GTPBP4-bound pre-60S particles after CINP depletion in human HCT116 colon cancer cells

CINP is a subunit of 55LCC, the ATPase complex that releases assembly factors from maturing large ribosomal subunits. Here CINP was fused to an FKBP12-F36V degron and removed with the dTAG-V1 degrader for 44 hours. Pre-60S particles were then captured through GFP-tagged GTPBP4 and compared with those from untreated cells of the same line.

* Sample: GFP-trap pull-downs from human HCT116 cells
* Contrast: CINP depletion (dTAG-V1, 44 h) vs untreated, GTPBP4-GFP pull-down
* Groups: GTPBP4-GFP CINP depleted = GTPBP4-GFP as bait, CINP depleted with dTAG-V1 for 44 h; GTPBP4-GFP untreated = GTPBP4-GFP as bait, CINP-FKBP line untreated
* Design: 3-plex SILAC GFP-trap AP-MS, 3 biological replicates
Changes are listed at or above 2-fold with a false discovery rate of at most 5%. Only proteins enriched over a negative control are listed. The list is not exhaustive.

Of 540 proteins tested, 3 were higher and 2 lower in “GTPBP4-GFP CINP depleted” than in “GTPBP4-GFP untreated”.

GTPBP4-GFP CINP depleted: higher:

| gene name | accession | fold change | consistent replicates |
| --- | --- | --- | --- |
| EIF6 | P56537 | 2.4x | 3/3 |
| RSL24D1 | Q9UHA3 | 2.4x | 3/3 |
| MAGOH/MAGOHB | P61326 | 2.1x | 2/2 |

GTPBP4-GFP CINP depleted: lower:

| symbol | accession | fold change | consistent replicates |
| --- | --- | --- | --- |
| MCM3 | P25205 | 2.7x | 3/3 |
| EWSR1 | Q01844 | 2.1x | 3/3 |

RSL24D1 (RLP24) and EIF6 co-purify more strongly with GTPBP4 after CINP loss. Both are assembly factors that normally leave the large subunit during cytoplasmic maturation, and in yeast the 55LCC counterpart Drg1 extracts RLP24. The result is consistent with pre-60S particles stalling before factor release.